# Triacylglycerol lipase 4 (TGL4) in Saccharomyces cerevisiae

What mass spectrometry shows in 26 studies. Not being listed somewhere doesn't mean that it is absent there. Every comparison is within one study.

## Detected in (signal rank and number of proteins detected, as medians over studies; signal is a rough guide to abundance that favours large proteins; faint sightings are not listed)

- cultured cells [rank 2000 of 3800 (15 studies, middle half 1300 to 2400)]

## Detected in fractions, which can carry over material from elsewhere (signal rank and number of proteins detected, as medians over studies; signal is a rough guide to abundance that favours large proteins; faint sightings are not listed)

- cultured cells, vacuolar membrane [rank 560 of 2600 (1 study)]
- cultured cells, carbonate-washed membranes [rank 660 of 2900 (1 study)]
- cultured cells, chromatin [rank 1100 of 4000 (1 study)]

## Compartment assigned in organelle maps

- lipid droplet [yeast cells]

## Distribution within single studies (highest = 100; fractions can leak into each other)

- fractions of cultured cells: ER membranes, Rtn1 immunoisolation 100, carbonate-washed membranes 65, crude membranes 35, whole 30

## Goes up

- tunicamycin (4 h) vs untreated, in rpn4 deletion cells [wild-type Saccharomyces cerevisiae cells grown in SCD medium]: 1.8-fold (n=4)
- 2 h glycerol at 37°C vs glucose, wild type [Saccharomyces cerevisiae BY4741 cells]: 2.2-fold (n=4)

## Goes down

- Zeocin vs untreated, in wild-type cells [chromatin fraction of alpha-factor G1-arrested Saccharomyces cerevisiae cells]: 1.3-fold (n=3)
- desiccated and rehydrated soluble fraction vs total lysate [clarified lysate of Saccharomyces cerevisiae BY4742 cells from log-phase culture]: 1.8-fold (n=3)

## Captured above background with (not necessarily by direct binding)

- HA-PUB1 WT pull-down vs background control pull-down [anti-HA pull-downs from Saccharomyces cerevisiae cell lysates]: 7.8-fold (n=5)
- Pex3-TurboID pull-down vs control without TurboID, both with 100 µM biotin for 3 h [streptavidin pull-downs from Saccharomyces cerevisiae cells overexpressing Pex3 under the TEF1 promoter, grown in YPAD with biotin]: quantified only in Pex3-TurboID (n=3)

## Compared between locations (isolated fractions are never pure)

- Elo3-isolated ER membranes vs whole cell lysate [Saccharomyces cerevisiae cells expressing Elo3 bait grown in SCD complete medium]: 2.6-fold higher (n=3)
- Rtn1-isolated ER membranes vs whole cell lysate [Saccharomyces cerevisiae cells expressing Rtn1 bait grown in SCD complete medium]: 2.6-fold higher (n=3)

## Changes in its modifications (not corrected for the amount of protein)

- S55 phosphorylation (P36165): heat shock vs exponential growth, both untreated [Saccharomyces cerevisiae cells grown in SD medium]: 2.5-fold higher (n=3)
- S55 phosphorylation (P36165): starvation vs exponential growth [Saccharomyces cerevisiae BY4741 cells]: 1.6-fold lower (n=2)
- S648 phosphorylation (P36165): nitrogen starvation vs exponential growth, wild type [Saccharomyces cerevisiae wild-type cells grown in synthetic dextrose complete medium]: 1.6-fold lower (n=6)
- S669 phosphorylation (P36165): rapamycin for 1 h vs untreated, in npr1 deletion cells [Saccharomyces cerevisiae cells grown in synthetic dextrose complete medium]: 4.1-fold higher (n=3)
- S713 phosphorylation (P36165): nitrogen starvation vs exponential growth, wild type [Saccharomyces cerevisiae wild-type cells grown in synthetic dextrose complete medium]: 2.6-fold lower (n=6)
- S713 phosphorylation (P36165): starvation vs exponential growth [Saccharomyces cerevisiae BY4741 cells]: quantified only in Exponential (n=2)
- S715 phosphorylation (P36165): rim15 deletion vs wild type, both treated with rapamycin for 1 h [Saccharomyces cerevisiae cells grown in synthetic dextrose complete medium]: 2.3-fold lower (n=3)
- S715 phosphorylation (P36165): rapamycin for 1 h vs untreated, in npr1 deletion cells [Saccharomyces cerevisiae cells grown in synthetic dextrose complete medium]: 2.2-fold higher (n=3)
- S725 phosphorylation (P36165): nitrogen starvation vs exponential growth, wild type [Saccharomyces cerevisiae wild-type cells grown in synthetic dextrose complete medium]: 2.1-fold lower (n=6)
- S727 phosphorylation (P36165): nitrogen starvation vs exponential growth, wild type [Saccharomyces cerevisiae wild-type cells grown in synthetic dextrose complete medium]: 1.7-fold lower (n=6)
- S737 phosphorylation (P36165): starvation vs exponential growth [Saccharomyces cerevisiae BY4741 cells]: 2.1-fold higher (n=2)
- S749 phosphorylation (P36165): nitrogen starvation vs exponential growth, wild type [Saccharomyces cerevisiae wild-type cells grown in synthetic dextrose complete medium]: 1.9-fold lower (n=6)
- S751 phosphorylation (P36165): nitrogen starvation vs exponential growth, wild type [Saccharomyces cerevisiae wild-type cells grown in synthetic dextrose complete medium]: 1.6-fold lower (n=6)
- S756 phosphorylation (P36165): nitrogen starvation vs exponential growth, wild type [Saccharomyces cerevisiae wild-type cells grown in synthetic dextrose complete medium]: 1.7-fold lower (n=6)
- S836 phosphorylation (P36165): starvation vs exponential growth [Saccharomyces cerevisiae BY4741 cells]: 5.1-fold higher (n=2)
- T675 phosphorylation (P36165): rim15 deletion vs wild type, both treated with rapamycin for 1 h [Saccharomyces cerevisiae cells grown in synthetic dextrose complete medium]: 2.2-fold lower (n=3)
- T675 phosphorylation (P36165): nitrogen starvation vs exponential growth, wild type [Saccharomyces cerevisiae wild-type cells grown in synthetic dextrose complete medium]: 2-fold lower (n=6)